Ovary proteome of blood-fed Aedes aegypti during egg development compared with unfed females (rows 1–414 of 829)

Ovaries from adult female Aedes aegypti (Liverpool strain) were compared between females that had taken a blood meal and were developing eggs and females that had not fed on blood. The blood meal triggers vitellogenesis: the fat body secretes yolk proteins into the hemolymph and the oocytes take them up, while follicle cells build the vitelline membrane and chorion. Proteins were recovered by water and dilute acid extraction, which favours small, soluble proteins.

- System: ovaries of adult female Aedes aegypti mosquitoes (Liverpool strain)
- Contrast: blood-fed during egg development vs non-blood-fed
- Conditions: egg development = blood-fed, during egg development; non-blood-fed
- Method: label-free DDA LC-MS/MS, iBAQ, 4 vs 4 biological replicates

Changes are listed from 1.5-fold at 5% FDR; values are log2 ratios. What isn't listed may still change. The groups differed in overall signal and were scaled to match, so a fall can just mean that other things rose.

Of 1663 proteins tested, 427 were higher and 402 lower in “egg development” than in “non-blood-fed”.

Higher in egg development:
id	description	log2 fold change	same direction in
XP_001663218.2	vitelline membrane protein 15a-1	+12.6	4/4
XP_001660818.2	vitellogenin-A1	+11.9	4/4
XP_001657506.2	vitellogenin-A1-like	+11.6	4/4
XP_001657509.1	vitellogenin-A1-like	+11.4	4/4
XP_001648263.1	aromatic-L-amino-acid decarboxylase isoform X2	+10.3	4/4
XP_001652055.1	vitellogenic carboxypeptidase-like	+10.2	4/4
XP_001647959.1	pacifastin-like protease inhibitor cvp4	+9.8	4/4
XP_001653891.1	cathepsin B-like cysteine proteinase 3	+9.6	4/4
XP_021703267.1	ejaculatory bulb-specific protein 3 isoform X1	+9.4	4/4
XP_021703472.1	angiotensin-converting enzyme	+9.4	4/4
XP_021703511.1	lysosomal alpha-mannosidase isoform X2	+8.9	4/4
XP_021699380.1	phenoloxidase 2	+8.5	4/4
XP_001658066.2	protein yellow	+8.2	4/4
XP_001660405.1	U4/U6.U5 tri-snRNP-associated protein 2	+8.1	3/3
XP_001663495.1	protein lethal(2)essential for life	+8.0	4/4
XP_001651445.1	general odorant-binding protein 99a	+7.9	4/4
XP_021702542.1	protein bicaudal C	+7.4	4/4
XP_021712305.1	catenin alpha isoform X5	+7.4	3/3
XP_001649030.2	chorion peroxidase	+6.8	4/4
XP_021710638.1	transcription termination factor 2 isoform X1	+6.6	3/3
XP_001651411.2	lysosomal alpha-mannosidase	+6.4	4/4
XP_021705665.1	uncharacterized protein LOC5572990	+6.4	2/2
XP_021706328.1	procollagen-lysine,2-oxoglutarate 5-dioxygenase 3	+6.3	4/4
XP_001647837.2	serine protease Hayan isoform X2	+6.1	4/4
XP_001659257.1	27 kDa hemolymph protein	+6.0	4/4
XP_021697439.1	nuclear mitotic apparatus protein 1 isoform X4	+5.9	4/4
XP_021699637.1	dnaJ homolog subfamily C member 13	+5.9	3/3
XP_001652056.2	vitellogenic carboxypeptidase	+5.8	4/4
XP_021700731.1	jmjC domain-containing protein 7	+5.8	3/3
XP_001658058.1	lipid storage droplets surface-binding protein 2	+5.8	4/4
XP_021693345.1	soma ferritin	+5.6	4/4
XP_001652732.2	ferritin subunit isoform X2	+5.6	4/4
XP_021712857.1	negative elongation factor A	+5.6	3/3
XP_001657248.1	probable ATP-dependent RNA helicase DDX46	+5.5	3/3
XP_021702026.1	protein MON2 homolog	+5.4	4/4
XP_021693754.1	nuclear transcription factor Y subunit beta isoform X7	+5.3	4/4
XP_001661185.1	uncharacterized protein LOC5574113	+5.2	3/3
XP_021712674.1	protein NPC2 homolog	+5.1	4/4
XP_001660443.2	exocyst complex component 7	+5.1	2/2
XP_001660748.2	chitinase-like protein Idgf4	+5.1	4/4
XP_021705808.1	serine/arginine repetitive matrix protein 2-like isoform X3	+5.0	4/4
XP_001662183.2	leukocyte elastase inhibitor	+5.0	4/4
XP_001652674.1	mesencephalic astrocyte-derived neurotrophic factor homolog	+5.0	4/4
XP_001647865.1	serine protease easter	+4.9	4/4
XP_001654814.1	soma ferritin	+4.9	4/4
XP_001657433.2	gelsolin	+4.8	4/4
XP_021710338.1	uncharacterized protein CG7065 isoform X2	+4.7	4/4
XP_001656491.2	alcohol dehydrogenase	+4.7	4/4
XP_001658930.1	uncharacterized protein LOC5570040	+4.7	4/4
XP_001663145.1	importin subunit alpha	+4.6	4/4
XP_021696682.1	uncharacterized protein LOC5576943 isoform X1	+4.6	4/4
XP_011493168.2	hypoxia up-regulated protein 1	+4.6	4/4
XP_001659524.1	apolipophorin-3	+4.5	4/4
XP_001656113.1	partner of Y14 and mago	+4.4	4/4
XP_021704867.1	uncharacterized protein LOC110677777	+4.4	4/4
XP_021697410.1	putative serine protease F56F10.1	+4.4	4/4
XP_001659906.2	venom serine carboxypeptidase	+4.3	4/4
XP_001657945.2	melanization protease 1	+4.3	4/4
XP_001649130.1	protein canopy homolog 4	+4.3	4/4
XP_001663442.1	peptidyl-prolyl cis-trans isomerase 5	+4.2	4/4
XP_001652075.2	venom protease	+4.2	3/3
XP_001657884.2	regucalcin isoform X2	+4.2	4/4
XP_021697714.1	uncharacterized protein LOC5563800	+4.1	4/4
XP_021696445.1	inositol hexakisphosphate and diphosphoinositol-pentakisphosphate kinase 2 isoform X12	+4.1	4/4
XP_001656400.1	UDP-glucose:glycoprotein glucosyltransferase	+4.1	4/4
XP_021707150.1	apolipophorins	+4.0	4/4
XP_021705150.1	extracellular serine/threonine protein CG31145-like	+4.0	4/4
XP_021702204.1	CD109 antigen isoform X12	+4.0	3/3
XP_001660538.2	uncharacterized protein LOC5572722	+3.9	3/3
XP_001653890.2	cathepsin B	+3.8	4/4
XP_021697824.1	thioredoxin domain-containing protein 5 homolog	+3.8	4/4
XP_001651410.1	lysosomal alpha-mannosidase	+3.8	4/4
XP_021694158.1	uncharacterized protein LOC23687573 isoform X2	+3.8	4/4
XP_021703758.1	S-adenosylmethionine synthase isoform X1	+3.8	4/4
XP_001652887.1	uncharacterized protein LOC5569606	+3.8	4/4
XP_021711002.1	dmX-like protein 2 isoform X3	+3.7	4/4
XP_001654897.1	ATP-dependent RNA helicase dbp2	+3.7	4/4
XP_021710266.1	RNA polymerase II subunit A C-terminal domain phosphatase SSU72	+3.7	3/3
XP_021704459.1	pyridoxal-dependent decarboxylase domain-containing protein 1	+3.6	3/3
XP_001663197.2	protein seele	+3.6	4/4
XP_021695701.1	glycogenin-1 isoform X25	+3.5	4/4
XP_001651232.2	serine protease inhibitor 27A	+3.5	4/4
XP_001657748.2	calreticulin	+3.5	4/4
XP_001656852.2	27 kDa hemolymph protein	+3.4	4/4
XP_021696772.1	peroxiredoxin-2	+3.4	4/4
XP_021694973.1	protein CWC15 homolog	+3.4	4/4
XP_021706105.1	leukocyte elastase inhibitor	+3.4	3/3
XP_001660790.2	cell division cycle protein 123 homolog	+3.4	4/4
XP_021694254.1	xanthine dehydrogenase 1	+3.3	2/2
XP_021701704.1	stathmin-1-A isoform X2	+3.3	4/4
XP_001660754.1	ejaculatory bulb-specific protein 3	+3.3	4/4
XP_021707131.1	cytochrome b5-like isoform X2	+3.3	4/4
XP_001649236.1	cytochrome c-2	+3.3	4/4
XP_021709840.1	polyadenylate-binding protein-interacting protein 1 isoform X3	+3.3	4/4
XP_011493116.1	protein disulfide-isomerase	+3.3	4/4
XP_021700315.1	peroxisomal multifunctional enzyme type 2 isoform X1	+3.2	4/4
XP_001654349.2	xylulose kinase	+3.2	4/4
XP_021711105.1	nuclear pore complex protein DDB_G0274915 isoform X2	+3.2	4/4
XP_001662231.1	ubiquitin-like protein 7	+3.2	3/3
XP_021697847.1	uncharacterized protein LOC5576549	+3.1	3/3
XP_001650131.1	peroxisomal biogenesis factor 19	+3.1	2/2
XP_021703590.1	AP-1 complex subunit gamma-1 isoform X5	+3.1	4/4
XP_001660268.1	mitochondrial import receptor subunit TOM7 homolog	+3.1	3/3
XP_021710012.1	ataxin-2 homolog isoform X5	+3.1	4/4
XP_001655999.2	cathepsin L	+3.1	4/4
XP_021704445.1	RNMT-activating mini protein	+3.0	4/4
XP_021709052.1	ATP-binding cassette sub-family F member 2	+3.0	3/3
XP_001659821.1	acyl-CoA-binding protein homolog	+3.0	4/4
XP_021696724.1	titin	+3.0	3/3
XP_001663354.1	peroxidase	+3.0	4/4
XP_001664192.2	ER membrane protein complex subunit 8/9 homolog	+3.0	3/3
XP_001650782.1	dynein light chain roadblock-type 2	+3.0	4/4
XP_001654592.2	ATP-dependent RNA helicase dbp2	+3.0	4/4
XP_021704547.1	protein singed isoform X3	+3.0	4/4
XP_021695781.1	27 kDa hemolymph protein	+2.9	3/3
XP_001656086.1	saccharopine dehydrogenase-like oxidoreductase	+2.9	4/4
XP_001659196.2	protein disulfide-isomerase A3	+2.9	4/4
XP_001655729.2	tryptase	+2.9	4/4
XP_021710130.1	BSD domain-containing protein 1-A	+2.9	4/4
XP_001660887.1	LDLR chaperone boca	+2.9	4/4
XP_021707393.1	protein ovarian tumor locus isoform X2	+2.9	4/4
XP_001652340.2	cullin-2	+2.8	4/4
XP_001654150.1	NADH dehydrogenase [ubiquinone] 1 beta subcomplex subunit 10	+2.8	4/4
XP_021693066.1	L-dopachrome tautomerase yellow-f	+2.8	3/3
XP_021698487.1	nucleobindin-2	+2.8	4/4
XP_001649076.2mimitin	mimitin, mitochondrial	+2.8	3/3
XP_001651673.1	BAG domain-containing protein Samui	+2.8	4/4
XP_001659136.1	protein disulfide-isomerase A5	+2.8	4/4
XP_001659242.1	cystathionine beta-synthase	+2.7	4/4
XP_001650675.1	isocitrate dehydrogenase	+2.7	4/4
XP_021703285.1	uncharacterized protein LOC5576894	+2.7	4/4
XP_001661890.1	phenoloxidase 2	+2.7	4/4
XP_021710070.1	ubiquitin conjugation factor E4 B	+2.7	4/4
XP_001661446.1	NADH dehydrogenase [ubiquinone] 1 alpha subcomplex subunit 7	+2.7	4/4
XP_001663608.2	angiopoietin-related protein 1	+2.7	3/3
XP_001654399.1	ribonuclease H2 subunit C	+2.6	4/4
XP_001663283.1	dolichyl-diphosphooligosaccharide--protein glycosyltransferase subunit 1	+2.6	2/2
XP_001663844.1	thymosin beta	+2.6	4/4
XP_021695373.1	proton-coupled amino acid transporter-like protein pathetic	+2.6	4/4
XP_001661080.1	eukaryotic translation initiation factor eIF1	+2.6	4/4
XP_001656102.1	uncharacterized protein LOC5576364	+2.6	4/4
XP_021703756.1	neutral alpha-glucosidase AB	+2.6	4/4
XP_001650265.1	glycogen phosphorylase	+2.5	4/4
XP_001650896.22-(3-amino-3-carboxypropyl	2-(3-amino-3-carboxypropyl)histidine synthase subunit 2	+2.5	2/2
XP_001656211.1	CD2 antigen cytoplasmic tail-binding protein 2 homolog isoform X1	+2.5	4/4
XP_001653914.1	uncharacterized protein LOC5580030	+2.5	4/4
XP_021711733.1	heat shock 70 kDa protein cognate 3	+2.5	4/4
XP_001661298.1	cytoplasmic dynein 1 light intermediate chain 1	+2.5	4/4
XP_001658948.1	mitochondrial import inner membrane translocase subunit Tim13	+2.5	4/4
XP_001654772.1	superoxide dismutase	+2.4	4/4
XP_021697592.1	protein ERGIC-53	+2.4	3/3
XP_021705427.1	DNA cross-link repair 1A protein isoform X2	+2.4	4/4
XP_021702147.1	trafficking protein particle complex subunit 4	+2.4	3/3
XP_001659779.1	prolyl endopeptidase	+2.4	4/4
XP_001658089.1	J domain-containing protein	+2.4	3/3
XP_001652111.2	uncharacterized protein LOC5568175	+2.4	4/4
XP_001653055.1	geranylgeranyl transferase type-2 subunit beta	+2.4	3/3
XP_001649213.2	ribosome-binding protein 1 isoform X2	+2.4	3/3
XP_001660557.1	GTP-binding protein SAR1	+2.4	4/4
XP_001656026.2	tubulin beta-3 chain	+2.4	4/4
XP_001660737.2	uncharacterized protein LOC5573121	+2.4	4/4
XP_001652079.1	serine protease easter	+2.4	4/4
XP_001653435.1	ATP-dependent RNA helicase DBP2	+2.3	4/4
XP_001662127.2	non-specific lipid-transfer protein	+2.3	4/4
XP_001662452.2	ATP synthase-coupling factor 6, mitochondrial	+2.3	4/4
XP_021710373.1	protein disulfide-isomerase A6 homolog	+2.3	4/4
XP_021702423.1	CD109 antigen	+2.3	3/3
XP_021694821.1	uridine phosphorylase 1 isoform X2	+2.3	4/4
XP_001648749.2	vacuolar protein sorting-associated protein 18 homolog	+2.3	3/3
XP_001648383.1	protein stunted	+2.3	4/4
XP_021701836.1	glucose-6-phosphate 1-epimerase	+2.3	4/4
XP_021698654.1	puromycin-sensitive aminopeptidase isoform X1	+2.3	4/4
XP_011493765.2	serine protease inhibitor 28Dc isoform X7	+2.3	4/4
XP_021701696.1	protein CDV3 homolog	+2.3	4/4
XP_001658194.1	probable NADH dehydrogenase [ubiquinone] 1 alpha subcomplex subunit 12	+2.3	3/3
XP_001655616.2	THO complex subunit 1	+2.3	3/3
XP_001664109.2	programmed cell death protein 2 isoform X1	+2.2	4/4
XP_001651544.1	heat shock protein 67B2	+2.2	4/4
XP_021692927.1	eukaryotic translation initiation factor 4B isoform X2	+2.2	4/4
XP_001660865.1	calcineurin subunit B type 2	+2.2	4/4
XP_001662456.2	zinc finger protein ZPR1	+2.2	3/3
XP_021701796.1	microsomal triglyceride transfer protein large subunit isoform X2	+2.1	3/3
XP_001662902.1	dual specificity mitogen-activated protein kinase kinase 4	+2.1	4/4
XP_021695850.1	glycerol-3-phosphate dehydrogenase	+2.1	4/4
XP_001655555.2	A-agglutinin anchorage subunit isoform X3	+2.1	4/4
XP_001651045.1	ras GTPase-activating protein-binding protein 1 isoform X1	+2.1	4/4
XP_001648899.1	short coiled-coil protein homolog	+2.1	4/4
XP_001662536.1	glucosidase 2 subunit beta	+2.1	4/4
XP_021704114.1	integrin alpha-PS1 isoform X2	+2.1	2/2
XP_001662951.1	endoplasmin	+2.1	4/4
XP_021706580.1	general odorant-binding protein 45-like	+2.1	3/3

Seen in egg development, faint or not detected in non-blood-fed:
id	description	replicates detected
XP_011493693.1	vitelline membrane protein 15a-2	4/4
XP_021697287.1	vitelline membrane protein 15a-3-like	4/4
XP_021708572.1	histidine-rich glycoprotein, partial	4/4
XP_021695306.1	carboxypeptidase Y-like	4/4
XP_021694355.1	uncharacterized protein LOC110674428	4/4
XP_001654133.2	carboxypeptidase B	4/4
XP_001658905.1	turripeptide Pal9.2	4/4
XP_021699493.1	holotricin-3 isoform X3	4/4
XP_001648436.1	MD-2-related lipid-recognition protein	4/4
XP_001658929.1	uncharacterized protein LOC5570039 isoform X2	4/4
XP_001663425.2	protein SDE2 homolog	4/4
XP_001653420.2	uncharacterized protein LOC5570953	4/4
XP_001653716.2	uncharacterized protein LOC5571600	4/4
XP_021692994.1	chorion peroxidase	4/4
XP_001658975.1	uncharacterized protein LOC5570170	4/4
XP_001648938.1	soma ferritin	4/4
XP_001649029.3	chorion peroxidase-like	4/4
XP_001648935.2	general odorant-binding protein 99b	4/4
XP_021698338.1	tubulin alpha-8 chain	4/4
XP_001656855.2	uncharacterized protein LOC5578211	4/4
XP_021703594.1	uncharacterized protein LOC5572076	4/4
XP_001650475.2	venom carboxylesterase-6	4/4
XP_021703526.1	forkhead box protein E3 isoform X4	4/4
XP_001651427.1	alpha-tocopherol transfer protein-like isoform X1	4/4
XP_001656144.1	E3 ubiquitin-protein ligase TRIM33	4/4
XP_001652092.1	uncharacterized protein LOC5568146	4/4
XP_001653754.2	uncharacterized protein LOC5571667 isoform X2	4/4
XP_021698008.1	ADP-ribosylation factor GTPase-activating protein 1 isoform X2	4/4
XP_021706472.1	tryptase	4/4
XP_001654068.2	uncharacterized protein LOC5572554 isoform X2	4/4
XP_001660654.2	leucine-rich repeat transmembrane neuronal protein 4	4/4

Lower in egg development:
id	protein name	log2 fold change	same direction in
XP_021694229.1	lymphokine-activated killer T-cell-originated protein kinase	-6.2	2/2
XP_021702897.1	uncharacterized protein LOC5580037	-5.9	3/3
XP_001659481.2	laminin subunit alpha	-5.8	4/4
XP_021696005.114-3-3proteinzetaisoformX2	14-3-3 protein zeta isoform X2	-5.2	2/2
XP_021703870.1	maternal protein tudor	-5.2	4/4
XP_001656115.2	tumor susceptibility gene 101 protein isoform X1	-5.0	3/3
XP_001663402.2	probable ATP-dependent RNA helicase spindle-E	-5.0	2/2
XP_021708388.1	laminin subunit beta-1	-4.9	4/4
XP_011493096.1	DNA-directed RNA polymerase II subunit RPB2	-4.8	3/3
XP_021713427.1	twitchin isoform X2	-4.5	4/4
XP_001658569.2	uncharacterized protein LOC5569484	-4.4	3/3
XP_021695623.1	splicing factor 3B subunit 3 isoform X1	-4.4	3/3
XP_001648346.1	COP9 signalosome complex subunit 6	-4.3	4/4
XP_001652303.1	mRNA turnover protein 4 homolog	-4.3	2/2
XP_021712291.1	protein arginine N-methyltransferase 5-like	-4.2	3/3
XP_001656892.1	guanine nucleotide-binding protein-like 1	-4.2	2/2
XP_021695353.1	laminin subunit gamma-1	-4.1	4/4
XP_021708504.1	spectrin beta chain	-4.1	4/4
XP_001654452.1	ruvB-like helicase 2	-4.1	3/3
XP_001653153.1	coiled-coil domain-containing protein 6	-4.0	4/4
XP_021704224.1	uncharacterized protein ZK1073.1 isoform X5	-4.0	2/2
XP_021709764.1	SET and MYND domain-containing protein 4	-4.0	2/2
XP_021700838.1	nuclear pore complex protein Nup155	-3.9	2/2
XP_001652831.1	protein aubergine	-3.9	2/2
XP_021704708.1	glucose-6-phosphate 1-dehydrogenase isoform X1	-3.9	2/2
XP_021705127.1	pre-mRNA-splicing factor 38B isoform X1	-3.8	3/3
XP_001655070.1	paramyosin, long form isoform X1	-3.8	4/4
XP_001653082.1	protein aubergine	-3.8	3/3
XP_011493543.2	esterase B1	-3.8	2/2
XP_001652811.1	transportin-1	-3.8	4/4
XP_021713284.1	uncharacterized protein LOC5574048	-3.8	4/4
XP_001661011.1	protein lethal(2)essential for life	-3.7	4/4
XP_021699210.1	spectrin alpha chain isoform X2	-3.7	4/4
XP_021703179.1	tropomodulin-1 isoform X10	-3.7	3/3
XP_021696370.1	AP-2 complex subunit mu	-3.7	2/2
XP_021698971.1	serine/arginine repetitive matrix protein 1 isoform X2	-3.6	2/2
XP_001662443.1	splicing factor U2AF 50 kDa subunit	-3.6	2/2
XP_021701093.1	protein rigor mortis	-3.6	4/4
XP_021709394.1	probable glutamine--tRNA ligase	-3.6	4/4
XP_001648904.1	terminal uridylyltransferase Tailor	-3.6	4/4
XP_001653950.2	ATP-dependent RNA helicase dbp2	-3.5	2/2
XP_021699698.1	probable Ufm1-specific protease 1	-3.5	3/3
XP_001651548.1	vinculin	-3.5	2/2
XP_001663070.2	pseudouridylate synthase 7 homolog	-3.5	4/4
XP_001650980.2	glutamate--cysteine ligase regulatory subunit	-3.5	3/3
XP_021712090.1	sorbitol dehydrogenase-like	-3.5	4/4
XP_021699396.1	phosphoribosyl pyrophosphate synthase-associated protein 2 isoform X2	-3.5	2/2
XP_001661808.2	inactive peptidyl-prolyl cis-trans isomerase shutdown	-3.4	3/3
XP_021713230.1	uncharacterized protein LOC5574629	-3.4	3/3
XP_001654683.1	gamma-soluble NSF attachment protein	-3.4	3/3
XP_021713040.1	DNA polymerase alpha subunit B	-3.4	2/2
XP_001657673.2	omega-amidase NIT2	-3.4	2/2
XP_001655005.1	ATP synthase subunit O, mitochondrial	-3.4	2/2
XP_001655180.1	uncharacterized protein LOC5574528	-3.3	3/3
XP_001661250.1	peroxiredoxin-6	-3.3	2/2
XP_001658172.2	tRNA-dihydrouridine(47) synthase	-3.3	2/2
XP_021700749.1	superkiller viralicidic activity 2-like 2	-3.3	4/4
XP_021694975.1	NADH-ubiquinone oxidoreductase 75 kDa subunit, mitochondrial	-3.3	2/2
XP_001654142.1	COP9 signalosome complex subunit 4	-3.3	4/4
XP_021697686.1	cAMP-dependent protein kinase type II regulatory subunit isoform X2	-3.3	3/3
XP_001657203.2	sorting nexin-32 isoform X2	-3.2	3/3
XP_021705133.1	basement membrane-specific heparan sulfate proteoglycan core protein isoform X4	-3.2	4/4
XP_021704340.1	ankyrin repeat domain-containing protein 13D isoform X1	-3.2	4/4
XP_021694960.1	probable alpha-aspartyl dipeptidase	-3.1	2/2
XP_021712926.1	histone H1-like	-3.1	4/4
XP_001660794.2	uncharacterized protein LOC5573177	-3.1	2/2
XP_001648004.2	nuclear pore complex protein Nup107	-3.1	4/4
XP_001661903.1	alpha-soluble NSF attachment protein	-3.1	4/4
XP_021701510.1	cytochrome c oxidase subunit 4 isoform 1, mitochondrial	-3.1	3/3
XP_001659432.1	survival motor neuron protein	-3.1	4/4
XP_001663577.1	oxygen-dependent coproporphyrinogen-III oxidase	-3.1	3/3
XP_021710520.1	nucleoprotein TPR isoform X2	-3.1	4/4
XP_001653622.2	protein misato	-3.0	3/3
XP_001663545.1	serrate RNA effector molecule homolog isoform X5	-3.0	4/4
XP_021698213.1	synaptic vesicle membrane protein VAT-1 homolog-like	-3.0	4/4
XP_021694903.1	calcium/calmodulin-dependent protein kinase type II alpha chain	-3.0	2/2
XP_001655409.1	protein mago nashi	-3.0	4/4
XP_001649604.1	ruvB-like helicase 1	-3.0	4/4
XP_021701320.1	protein phosphatase 1 regulatory subunit 7 isoform X2	-2.9	3/3
XP_001656091.1	cytochrome c oxidase subunit NDUFA4	-2.9	3/3
XP_021695081.1	uncharacterized protein LOC5571723 isoform X2	-2.9	2/2
XP_001650919.1	pre-mRNA-processing factor 19	-2.9	4/4
XP_021701524.1	nicotinate phosphoribosyltransferase isoform X3	-2.9	4/4
XP_001654000.2	influenza virus NS1A-binding protein isoform X2	-2.9	4/4
XP_001653066.1	charged multivesicular body protein 2a	-2.9	3/3
XP_001661660.2	translation initiation factor eIF-2B subunit gamma	-2.9	3/3
XP_001651220.2	protein PRRC1	-2.9	3/3
XP_001652673.1	cAMP-dependent protein kinase catalytic subunit	-2.9	3/3
XP_021703893.1	maestro heat-like repeat-containing protein family member 1	-2.8	3/3
XP_021698478.1	BTB/POZ domain-containing protein KCTD12	-2.8	3/3
XP_001650547.1	glycogen synthase kinase-3 beta isoform X2	-2.8	3/3
XP_001655916.2	putative RNA-binding protein 15 isoform X2	-2.8	3/3
XP_001652504.2	DNA replication licensing factor Mcm2	-2.8	2/2
XP_001662009.2	FACT complex subunit spt16 isoform X2	-2.8	4/4
XP_001663005.2	periodic tryptophan protein 1 homolog	-2.8	4/4
XP_021713349.1	exportin-7 isoform X2	-2.8	3/3
XP_021710388.1	sister chromatid cohesion protein PDS5 homolog B-B	-2.8	2/2
XP_021710074.1	lamin Dm0	-2.8	4/4
XP_021707593.1	poly(U)-binding-splicing factor half pint isoform X2	-2.7	3/3
XP_021694819.1	cytosolic purine 5-nucleotidase isoform X3	-2.7	4/4
XP_001659940.1	nuclear migration protein nudC	-2.7	4/4
XP_021700632.1	phosphoglucomutase-2	-2.7	3/3
XP_001651398.1	COP9 signalosome complex subunit 2	-2.7	4/4
XP_021712744.1	protein O-GlcNAcase	-2.7	3/3
XP_021706703.1	nucleolar protein 58 isoform X1	-2.7	4/4
XP_011493355.1	succinate--CoA ligase	-2.6	2/2
XP_001660577.1	phosphoglucomutase	-2.6	4/4
XP_021697111.1	putative glutamate synthase	-2.6	4/4
XP_021709147.1	probable pseudouridine-5-phosphatase isoform X1	-2.6	4/4
XP_001663499.2	protein lethal(2)essential for life	-2.6	3/3
XP_001661825.1	importin subunit alpha-3	-2.6	4/4
XP_021697105.12-oxoglutaratedehydrogenas	2-oxoglutarate dehydrogenase, mitochondrial isoform X3	-2.6	2/2
XP_021713150.1	tubulin--tyrosine ligase-like protein 12	-2.6	4/4
XP_001656607.2	deoxyribose-phosphate aldolase	-2.6	3/3
XP_001650487.2	UPF0553 protein C9orf64	-2.5	3/3
XP_021707045.1	CCA tRNA nucleotidyltransferase 1, mitochondrial	-2.5	3/3
XP_001663377.1	UPF0568 protein C14orf166	-2.5	2/2
XP_001653843.1	uncharacterized protein LOC5572075	-2.5	4/4
XP_001660495.2	retinal dehydrogenase 1	-2.5	2/2
XP_001662178.1	THUMP domain-containing protein 1 homolog	-2.5	4/4
XP_001649283.2	stomatin-like protein 2, mitochondrial	-2.5	2/2
XP_001656912.2	H/ACA ribonucleoprotein complex subunit 4	-2.5	4/4
XP_001653466.1	ATP synthase subunit gamma, mitochondrial	-2.5	2/2
XP_021707437.1	CAP-Gly domain-containing linker protein 1 isoform X3	-2.5	2/2
XP_001651217.2	sorting nexin-2	-2.5	4/4
XP_001649776.1	tRNA (uracil-5-)-methyltransferase homolog A	-2.5	3/3
XP_021708374.1	protein mahjong isoform X5	-2.5	2/2
XP_001661437.2	ubiquitin carboxyl-terminal hydrolase 45	-2.5	3/3
XP_021712234.1	cell division cycle and apoptosis regulator protein 1-like	-2.5	4/4
XP_021698823.1	eukaryotic translation initiation factor 5B isoform X1	-2.5	4/4
XP_001654994.2	bis(5-nucleosyl)-tetraphosphatase [asymmetrical]	-2.5	4/4
XP_021701717.1	U6 snRNA-associated Sm-like protein LSm7	-2.5	2/2
XP_001650832.1	phosphoribosylformylglycinamidine synthase	-2.5	4/4
XP_001653775.1	inosine-5-monophosphate dehydrogenase	-2.4	4/4
XP_001657235.1	protein transport protein Sec61 subunit beta	-2.4	3/3
XP_001657714.1	DNA replication licensing factor Mcm7	-2.4	4/4
XP_021713091.1	serine/threonine-protein phosphatase 2A 56 kDa regulatory subunit epsilon isoform	-2.4	4/4
XP_021697070.1	probable aminoacyl tRNA synthase complex-interacting multifunctional protein 2 isoform X3	-2.4	3/3
XP_001654921.2	rabankyrin-5	-2.4	2/2
XP_001658432.1	protein valois	-2.4	2/2
XP_021697086.1	N-alpha-acetyltransferase daf-31	-2.4	3/3
XP_001662155.1	DEAD-box helicase Dbp80	-2.4	4/4
XP_001653344.1	probable GDP-L-fucose synthase	-2.4	4/4
XP_001653009.1	histone PARylation factor 1-like	-2.4	4/4
XP_001651053.1	lysosomal Pro-X carboxypeptidase	-2.4	2/2
XP_001654009.1	persulfide dioxygenase ETHE1, mitochondrial isoform X2	-2.4	4/4
XP_021700187.1	pleckstrin homology domain-containing family F member 1 homolog	-2.4	4/4
XP_001663186.1	splicing factor, arginine/serine-rich 15	-2.4	4/4
XP_001656411.1	MMS19 nucleotide excision repair protein homolog isoform X2	-2.4	4/4
XP_001647679.1	protein-L-isoaspartate(D-aspartate) O-methyltransferase	-2.4	4/4
XP_001662013.1	cytochrome c1, heme protein, mitochondrial	-2.4	2/2
XP_021694820.1	programmed cell death protein 4	-2.4	4/4
XP_001656701.1	tRNA-splicing ligase RtcB homolog	-2.4	4/4
XP_001655512.2	multifunctional methyltransferase subunit TRM112-like protein	-2.4	4/4
XP_001664204.1	tRNA (cytosine(34)-C(5))-methyltransferase	-2.3	4/4
XP_021697067.1	MIP18 family protein CG7949	-2.3	2/2
XP_021707869.1	methylthioribose-1-phosphate isomerase	-2.3	4/4
XP_001656452.2	probable isocitrate dehydrogenase	-2.3	3/3
XP_021713033.1	DEAD-box helicase Dbp80	-2.3	3/3
XP_021701972.1	epidermal growth factor receptor substrate 15 isoform X3	-2.3	4/4
XP_021713184.1	small nuclear ribonucleoprotein F	-2.3	4/4
XP_001654329.2	ribosome biogenesis protein BRX1 homolog	-2.3	2/2
XP_021713334.1	nuclear pore complex protein Nup205	-2.3	2/2
XP_021707251.1	putative ATP synthase subunit f, mitochondrial	-2.3	4/4
XP_021701588.1	putative oxidoreductase GLYR1 homolog isoform X2	-2.3	4/4
XP_001654613.1	FK506-binding protein 59 isoform X1	-2.3	4/4
XP_001652722.1	serine-threonine kinase receptor-associated protein	-2.3	3/3
XP_021696841.1	cytochrome b-c1 complex subunit 2, mitochondrial	-2.3	2/2
XP_001659587.1	sulfotransferase 1 family member D1	-2.3	4/4
XP_021707306.1	protein aubergine	-2.2	4/4
XP_001650472.1	uncharacterized protein LOC5566109	-2.2	3/3
XP_001656828.1	H/ACA ribonucleoprotein complex subunit 2-like protein	-2.2	4/4
XP_001649479.2	COP9 signalosome complex subunit 5	-2.2	4/4
XP_021699402.1	COP9 signalosome complex subunit 1b	-2.2	4/4
XP_001647934.2	bystin	-2.2	3/3
XP_001656001.1	uncharacterized protein LOC5576223	-2.2	4/4
XP_021706492.1	caldesmon-like	-2.2	3/3
XP_001659039.2	ribosomal L1 domain-containing protein CG13096	-2.2	4/4
XP_021708473.1	alpha-actinin, sarcomeric isoform X1	-2.2	4/4
XP_001660392.2	hsp70-binding protein 1 isoform X2	-2.2	4/4
XP_001661342.2	26S proteasome non-ATPase regulatory subunit 5	-2.2	4/4
XP_021705121.1	uncharacterized protein LOC5579199	-2.1	3/3
XP_001656487.1	protein arginine N-methyltransferase 1	-2.1	4/4
XP_021709395.1	uncharacterized protein LOC5580159	-2.1	4/4
XP_001650205.1	ribosome biogenesis protein WDR12 homolog	-2.1	4/4
XP_021699088.1	nuclear valosin-containing protein-like	-2.1	4/4
XP_001658306.1	ATP-dependent RNA helicase WM6	-2.1	4/4
XP_021710180.1	succinate dehydrogenase [ubiquinone] flavoprotein subunit, mitochondrial	-2.1	4/4
XP_001656797.1	signal peptidase complex subunit 2	-2.1	2/2
XP_001663870.2	protein aubergine	-2.1	4/4
XP_021695159.1	AMP deaminase 2 isoform X4	-2.1	4/4
XP_021706822.1	SET and MYND domain-containing protein 4	-2.1	3/3

The rises are dominated by yolk and egg-envelope proteins: vitelline membrane proteins, vitellogenin-A1 and related proteins, vitellogenic carboxypeptidases, cathepsin B-like proteinase and chorion peroxidase. Enzymes of eggshell hardening and pigmentation, such as aromatic-L-amino-acid decarboxylase, phenoloxidase 2 and protein yellow, also rise. Because the growing oocytes fill with yolk, many ovary proteins (laminins, germline factors such as aubergine, tudor and spindle-E) make up a smaller share of the extract. Their declines partly reflect this dilution rather than reduced amounts per ovary.